# Gamma-crystallin E (Cryge), Mus musculus

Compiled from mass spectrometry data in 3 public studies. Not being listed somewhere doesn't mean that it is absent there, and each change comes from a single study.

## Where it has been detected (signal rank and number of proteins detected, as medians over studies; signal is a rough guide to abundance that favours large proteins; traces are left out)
lens fiber cells  #30 of 2300 (1 study)
embryo head  #5000 of 7400 (1 study)

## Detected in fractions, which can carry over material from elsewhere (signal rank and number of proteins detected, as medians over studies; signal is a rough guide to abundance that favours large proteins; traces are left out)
lens, cytoskeleton  #3 of 200 (1 study)